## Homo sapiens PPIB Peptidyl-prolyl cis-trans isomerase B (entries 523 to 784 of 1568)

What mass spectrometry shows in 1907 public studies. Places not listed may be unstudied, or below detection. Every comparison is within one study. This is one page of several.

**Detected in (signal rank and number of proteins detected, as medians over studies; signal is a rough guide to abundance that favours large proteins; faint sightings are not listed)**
• Caki-2 cells	rank 120 of 2100 (2 studies, 110 to 130)
• breast cell lines	rank 130 of 2300 (1 study)
• KBM-7 cells	rank 230 of 7500 (1 study)
• Huh7 xenograft tumor (Homo sapiens with Mus musculus)	rank 180 of 4400 (1 study)
• adipose tissue mast cells	rank 150 of 3000 (1 study)
• intracellular in epithelial cells (Pseudomonas aeruginosa with Homo sapiens)	rank 180 of 4200 (1 study)
• THP-1 cells (Homo sapiens with Semliki Forest virus)	rank 190 of 4900 (1 study)
• anterior lens capsule	rank 200 of 5500 (1 study)
• HMC3 cells	rank 250 of 8100 (2 studies, 160 to 330)
• lung alveoli	rank 110 of 1700 (1 study)
• RPE1 cells	rank 150 of 3000 (6 studies, 54 to 390)
• SKM-1 cells	rank 210 of 6000 (1 study)
• colorectal tumor	rank 180 of 4000 (5 studies, 71 to 280)
• diffuse intrinsic pontine glioma cells	rank 140 of 2600 (1 study)
• HEK293T cells	rank 190 of 4900 (49 studies, middle half 150 to 270)
• alveolar type 2 epithelial cells	rank 140 of 2600 (1 study)
• A549 cells (Homo sapiens with Human adenovirus C serotype 5)	rank 210 of 5600 (1 study)
• NCI-H1650 cells	rank 160 of 3300 (1 study)
• thyroid	rank 120 of 1900 (3 studies, 95 to 180)
• HEK293 cells	rank 210 of 5400 (53 studies, middle half 140 to 290)
• SK-MEL-239 cells	rank 190 of 4700 (1 study)
• iPSC-derived retinal pigment epithelium	rank 240 of 7600 (1 study)
• bronchial epithelial cells	rank 170 of 3700 (3 studies, 85 to 350)
• A673 cells	rank 220 of 5900 (2 studies, 160 to 270)
• HPAC cells	rank 140 of 2400 (3 studies, 100 to 160)
• HaCaT cells	rank 140 of 2300 (10 studies, middle half 72 to 160)
• HFFF-TERT fibroblasts (Homo sapiens with Vaccinia virus)	rank 240 of 6900 (2 studies)
• HGEK-16 gingival keratinocytes (Homo sapiens with Aggregatibacter aphrophilus with Aggregatibacter actinomycetemcomitans)	rank 160 of 3300 (1 study)
• SIG-M5 cells	rank 220 of 5800 (1 study)
• dermal microvascular endothelial cells	rank 230 of 6700 (2 studies, 220 to 240)
• blood neutrophils	rank 170 of 3500 (10 studies, middle half 140 to 220)
• circulating osteoprogenitor cells	rank 150 of 2900 (1 study)
• RCC4 cells	rank 230 of 6300 (1 study)
• lung	rank 160 of 3100 (11 studies, middle half 110 to 200)
• SCC61 cells	rank 170 of 3300 (1 study)
• MDA-MB-468 cells	rank 220 of 5600 (5 studies, 190 to 260)
• LN-18 cells	rank 140 of 2300 (1 study)
• iPSC-derived neural stem cells (Homo sapiens with Dengue virus)	rank 110 of 1500 (1 study)
• H4 neuroglioma cells	rank 170 of 3500 (1 study)
• H292 cells	rank 120 of 1700 (1 study)
• HFFF-TERT fibroblasts	rank 240 of 6900 (2 studies, 220 to 260)
• K562 cells	rank 230 of 5900 (23 studies, middle half 140 to 300)
• activated CD4+ T cells	rank 170 of 3400 (1 study)
• stem cell-derived cerebral organoids	rank 220 of 5600 (1 study)
• HCA2 fibroblasts	rank 130 of 2000 (1 study)
• glioblastoma tumor	rank 170 of 3100 (1 study)
• MOLT-16 cells	rank 180 of 3400 (1 study)
• SK-BR-3 cells	rank 230 of 5600 (3 studies, 190 to 500)
• UT-7 cells	rank 230 of 5900 (1 study)
• EOL-1 cells	rank 230 of 5900 (1 study)
• H9 embryonic stem cells	rank 200 of 4600 (1 study)
• limbal epithelial stem cells	rank 200 of 4100 (1 study)
• HMEC-1 cells	rank 180 of 3300 (1 study)
• glioblastoma stem cells	rank 160 of 2900 (2 studies)
• endothelial cells	rank 160 of 2700 (2 studies, 14 to 300)
• endometrium	rank 190 of 4000 (1 study)
• tumor	rank 240 of 6200 (1 study)
• AsPC-1 cells	rank 200 of 4000 (3 studies, 140 to 310)
• peripheral blood AML blasts	rank 230 of 5500 (1 study)
• iPSC-derived midbrain progenitor cells	rank 250 of 6700 (1 study)
• H1688 cells	rank 140 of 2200 (1 study)
• BxPC-3 cells	rank 170 of 2800 (4 studies, 61 to 220)
• lymph node	rank 140 of 2000 (1 study)
• acute myeloid leukemia cells	rank 200 of 4300 (1 study)
• SiHa cells	rank 120 of 1400 (1 study)
• H460 cells	rank 220 of 4800 (2 studies, 160 to 270)
• Merkel cell carcinoma xenograft tumor (Homo sapiens with Mus musculus)	rank 320 of 11000 (1 study)
• A549-ACE2 cells	rank 240 of 5700 (3 studies, 110 to 300)
• cortical plate	rank 160 of 2600 (1 study)
• A1847 cells	rank 210 of 4400 (1 study)
• JeKo-1 cells	rank 240 of 5500 (1 study)
• stratum corneum	rank 190 of 3500 (1 study)
• trophoblast stem cells	rank 230 of 5200 (2 studies, 40 to 420)
• HSB-2 cells	rank 180 of 3300 (1 study)
• colorectal adenoma	rank 230 of 5200 (2 studies, 140 to 320)
• placental villi	rank 180 of 3200 (1 study)
• synovial membrane	rank 270 of 7000 (1 study)
• UPMM2 cells	rank 180 of 3000 (1 study)
• placental villi (Homo sapiens with Zika virus)	rank 180 of 3200 (1 study)
• A549-ACE2 cells (Homo sapiens with Severe acute respiratory syndrome-related coronavirus)	rank 240 of 5700 (1 study)
• SW480 and SW620 cells	rank 200 of 3700 (1 study)
• KURAMOCHI cells	rank 230 of 5100 (1 study)
• temporal artery	rank 210 of 4200 (1 study)
• ACHN cells	rank 190 of 3400 (1 study)
• meninges	rank 170 of 2800 (2 studies, 150 to 190)
• terminal ileum	rank 130 of 1500 (1 study)
• A549-ACE2 cells (Homo sapiens with Severe acute respiratory syndrome coronavirus 2)	rank 250 of 5700 (3 studies, 130 to 310)
• neutrophils	rank 180 of 2900 (5 studies, 80 to 210)
• 786-O cells	rank 130 of 1600 (3 studies, 82 to 180)
• Huh7 cells (Homo sapiens with Dengue virus)	rank 140 of 1800 (1 study)
• nasal epithelium ALI culture	rank 220 of 4300 (1 study)
• HEL92.1.7 cells	rank 260 of 5800 (1 study)
• BT-474 cells	rank 260 of 6100 (3 studies, 190 to 540)
• maternal-fetal contact region	rank 120 of 1200 (1 study)
• EGI-1 cells	rank 260 of 5800 (1 study)
• CCRF-CEM cells	rank 200 of 3600 (1 study)
• triple-negative breast cancer cells	rank 160 of 2300 (1 study)
• ABC-1 cells	rank 200 of 3300 (1 study)
• urinary bladder	rank 190 of 3100 (2 studies, 140 to 240)
• SK-N-BE(2) cells (Homo sapiens with Human alphaherpesvirus 3)	rank 260 of 5600 (1 study)
• OCI-AML3 cells	rank 220 of 4300 (3 studies, 70 to 230)
• memory T cells	rank 260 of 5500 (1 study)
• JSQ-3 cells	rank 200 of 3300 (1 study)
• skeletal muscle organoids	rank 100 of 920 (1 study)
• regulatory T cells	rank 190 of 3100 (1 study)
• Caco-2 cells	rank 230 of 4500 (7 studies, 54 to 1100)
• SET-2 cells	rank 270 of 5900 (1 study)
• ECRF24 cells	rank 200 of 3300 (1 study)
• neuroblastoma cells	rank 140 of 1600 (3 studies, 110 to 150)
• HCC827 cells	rank 230 of 4500 (2 studies, 200 to 270)
• HEK293T cells (Homo sapiens with Severe acute respiratory syndrome coronavirus 2)	rank 250 of 5200 (1 study)
• RD cells (Homo sapiens with Enterovirus A71)	rank 180 of 2600 (1 study)
• HK-2 cells	rank 240 of 4600 (2 studies, 120 to 360)
• jejunal mucosa	rank 280 of 6400 (1 study)
• 92-1 cells	rank 190 of 2900 (1 study)
• esophagus	rank 190 of 2800 (6 studies, 61 to 340)
• BT12 cells	rank 170 of 2400 (1 study)
• SU-DIPGXIII cells	rank 180 of 2600 (1 study)
• tonsil	rank 220 of 3600 (2 studies, 180 to 260)
• spleen	rank 210 of 3200 (1 study)
• paraganglioma	rank 210 of 3500 (1 study)
• cardiac organoids	rank 260 of 5200 (2 studies, 170 to 360)
• Expi293F cells	rank 210 of 3400 (1 study)
• MDA-MB-231-LM2 cells	rank 270 of 5600 (1 study)
• metastatic tumor	rank 170 of 2100 (1 study)
• T cells	rank 220 of 3700 (7 studies, 79 to 370)
• UPMM3 cells	rank 210 of 3200 (1 study)
• transplanted colon organoids	rank 250 of 4700 (1 study)
• Jurkat cells	rank 260 of 5000 (20 studies, middle half 220 to 350)
• occipital artery	rank 240 of 4200 (1 study)
• epithelial cells	rank 200 of 2900 (1 study)
• A375R cells	rank 280 of 5600 (1 study)
• carotid atherosclerotic plaque	rank 210 of 3000 (2 studies, 130 to 280)
• KG-1a cells	rank 290 of 6000 (1 study)
• prostate	rank 190 of 2500 (5 studies, 51 to 220)
• Tig120 fibroblasts	rank 220 of 3500 (1 study)
• NLF cells	rank 230 of 3600 (1 study)
• iPSC-derived neural stem cells	rank 150 of 1500 (1 study)
• adipocytes	rank 230 of 3700 (2 studies, 99 to 370)
• C1R cells	rank 180 of 2200 (1 study)
• KG-1 cells	rank 300 of 6000 (1 study)
• epidermal keratinocytes	rank 210 of 2900 (3 studies, 52 to 430)
• iPSC-derived neuronal cells	rank 340 of 7600 (1 study)
• PEER cells	rank 230 of 3400 (1 study)
• gingival crevicular fluid	rank 120 of 880 (1 study)
• TIG-3 cells	rank 320 of 6700 (1 study)
• CD3+ T cells	rank 220 of 3100 (1 study)
• NALM-6 cells	rank 350 of 8100 (1 study)
• colon organoids	rank 230 of 3300 (3 studies, 200 to 230)
• NBL-S cells	rank 240 of 3900 (1 study)
• jejunal enterocytes	rank 310 of 6200 (1 study)
• embryo	rank 140 of 1200 (1 study)
• peripheral blood mononuclear cells	rank 310 of 5900 (5 studies, 170 to 1100)
• colon submucosa/wall	rank 220 of 3000 (1 study)
• CD8+ T cells	rank 190 of 2400 (4 studies, 80 to 380)
• UPMD2 cells	rank 230 of 3200 (1 study)
• LOUCY cells	rank 240 of 3600 (1 study)
• HUVEC-CS cells	rank 310 of 5900 (1 study)
• NP/inner annulus fibrosus	rank 130 of 990 (1 study)
• retinal pigment epithelium	rank 340 of 7100 (1 study)
• hematopoietic stem cells	rank 240 of 3500 (1 study)
• C-28/I2 cells	rank 250 of 3800 (1 study)
• kidney cortex	rank 230 of 3100 (3 studies, 210 to 380)
• breast	rank 200 of 2300 (6 studies, 110 to 490)
• Caki-1 cells	rank 190 of 2200 (3 studies, 120 to 260)
• induced regulatory T cells	rank 240 of 3500 (1 study)
• A549 cells (Homo sapiens with Simian adenovirus Y25 with Severe acute respiratory syndrome coronavirus 2)	rank 330 of 6400 (1 study)
• Huh7 cells (Homo sapiens with Poliovirus)	rank 180 of 1800 (1 study)
• dentate gyrus	rank 290 of 4900 (1 study)
• HCCLM3 cells	rank 320 of 5800 (1 study)
• urothelial cells	rank 360 of 7500 (1 study)
• DU145 cells	rank 330 of 6200 (2 studies, 310 to 350)
• cultured breast cell line	rank 350 of 6900 (1 study)
• A-498 cells	rank 310 of 5300 (2 studies, 290 to 320)
• mammary epithelial and breast cancer cell lines	rank 280 of 4300 (1 study)
• leukocytes	rank 130 of 880 (1 study)
• white blood cells	rank 200 of 2100 (2 studies, 190 to 200)
• SUP-T1 cells	rank 220 of 2700 (2 studies, 220 to 230)
• urothelial cells (Homo sapiens with BK polyomavirus)	rank 380 of 7500 (1 study)
• organotypic epidermis	rank 360 of 6700 (1 study)
• lymph node perfusate	rank 170 of 1500 (1 study)
• ovary	rank 260 of 3600 (2 studies, 100 to 420)
• Huh1 cells	rank 340 of 5900 (2 studies, 160 to 510)
• LNCaP-abl cells	rank 190 of 1900 (1 study)
• epithelium overlying fibroblastic foci	rank 220 of 2500 (1 study)
• high-grade glioma	rank 260 of 3500 (2 studies, 220 to 300)
• PC-3 and PC-3M cells	rank 230 of 2600 (1 study)
• nucleus pulposus	rank 130 of 830 (1 study)
• QBI-293 cells	rank 370 of 7000 (1 study)
• brainstem	rank 280 of 4000 (1 study)
• internal thoracic artery endothelial cells	rank 250 of 3000 (1 study)
• seminal vesicle	rank 190 of 1800 (1 study)
• vestibular schwannoma	rank 100 of 530 (1 study)
• H1975 cells	rank 250 of 3000 (1 study)
• gastric tumor tissue immune cells	rank 180 of 1600 (1 study)
• macrophages	rank 270 of 3600 (2 studies, 93 to 450)
• esophageal epithelium	rank 230 of 2500 (1 study)
• SUIT-2 cells	rank 220 of 2300 (2 studies, 200 to 240)
• gastric tumor stroma	rank 180 of 1500 (1 study)
• dermis	rank 220 of 2300 (3 studies, 220 to 780)
• naive B cells	rank 270 of 3300 (2 studies, 250 to 290)
• breast milk	rank 100 of 460 (1 study)
• sputum	rank 180 of 1400 (4 studies, 130 to 210)
• bronchial epithelial cells (Homo sapiens with Severe acute respiratory syndrome coronavirus 2)	rank 350 of 5400 (1 study)
• chorionic villus	rank 120 of 680 (1 study)
• uterine fluid	rank 230 of 2400 (1 study)
• SW1710 cells	rank 240 of 2500 (1 study)
• naive T cells	rank 350 of 5400 (1 study)
• RH36 cells	rank 310 of 4300 (1 study)
• tear fluid	rank 250 of 2700 (6 studies, 130 to 350)
• SEM cells	rank 440 of 8100 (1 study)
• infrarenal aorta	rank 230 of 2300 (1 study)
• cortical neurons	rank 230 of 2200 (1 study)
• bronchial epithelial cells (Homo sapiens with Severe acute respiratory syndrome-related coronavirus)	rank 360 of 5400 (1 study)
• meningioma	rank 160 of 1100 (3 studies, 77 to 170)
• appendix	rank 220 of 2000 (1 study)
• MO3.13 cells	rank 210 of 1800 (4 studies, 50 to 300)
• gastric tumor tissue	rank 190 of 1500 (1 study)
• inner annulus fibrosus	rank 160 of 970 (1 study)
• skin	rank 230 of 2000 (15 studies, middle half 170 to 280)
• iPSC-derived cortical neurons	rank 380 of 5500 (2 studies, 220 to 530)
• RS4;11 cells	rank 390 of 5800 (1 study)
• melanoma tumor	rank 270 of 2700 (1 study)
• CA1 region of hippocampus	rank 380 of 5300 (1 study)
• skull bone marrow	rank 340 of 4300 (1 study)
• anus	rank 260 of 2600 (1 study)
• WaGa cells (Homo sapiens with Merkel cell polyomavirus)	rank 340 of 4200 (1 study)
• OE33 cells	rank 350 of 4600 (2 studies, 230 to 480)
• OCI-Ly1 cells	rank 460 of 7900 (1 study)
• OCI-AML5 cells	rank 400 of 5900 (1 study)
• endometrial organoids	rank 170 of 1100 (1 study)
• mural thrombus	rank 220 of 1700 (1 study)
• aortic valve	rank 330 of 3800 (1 study)
• ALL-SIL cells	rank 300 of 3300 (1 study)
• hippocampal graft (Homo sapiens with Mus musculus)	rank 460 of 7600 (1 study)
• cardiac microtissue	rank 310 of 3300 (1 study)
• gingiva	rank 200 of 1400 (1 study)
• breast lobules	rank 160 of 900 (1 study)
• pluripotent stem cell-derived neurons	rank 340 of 4100 (1 study)
• chronic lymphocytic leukemia cells	rank 330 of 3800 (3 studies, 97 to 360)
• bile duct	rank 280 of 2800 (2 studies, 280 to 290)
• seminal plasma	rank 65 of 140 (1 study)
• duodenum	rank 200 of 1300 (2 studies, 93 to 300)
• conventional CD4+ T cells	rank 300 of 3000 (1 study)
• T-ALL cells	rank 380 of 4800 (2 studies, 250 to 500)
• perirhinal cortex	rank 390 of 4900 (1 study)
• bronchoalveolar lavage fluid	rank 240 of 1900 (4 studies, 140 to 330)
• subcutaneous adipose tissue	rank 310 of 3100 (4 studies, 230 to 420)
• oral squamous cell carcinoma tissue	rank 230 of 1700 (1 study)
• cortical organoids	rank 400 of 4800 (5 studies, 110 to 1100)
• intestinal epithelial cell monolayers	rank 420 of 5500 (1 study)
• A549-hACE2 cells	rank 470 of 6700 (1 study)
• mammary xenograft tumor (Homo sapiens with Mus musculus)	rank 520 of 8100 (1 study)
• visceral adipose tissue	rank 280 of 2300 (3 studies, 210 to 460)
• HFF cells infected with parasites (Toxoplasma gondii with Homo sapiens)	rank 370 of 4000 (1 study)
• pheochromocytoma cells	rank 350 of 3600 (1 study)
• upper respiratory tract swabs (Homo sapiens with Severe acute respiratory syndrome coronavirus 2)	rank 200 of 1200 (1 study)
• prostate tumor orthograft (Homo sapiens with Mus musculus)	rank 320 of 3000 (1 study)
• urothelial tumor cells	rank 360 of 3700 (1 study)
• bile	rank 270 of 2000 (2 studies, 170 to 360)
• pancreatic stellate cells	rank 300 of 2600 (2 studies, 23 to 590)
• BeWo b30 cells	rank 380 of 4000 (1 study)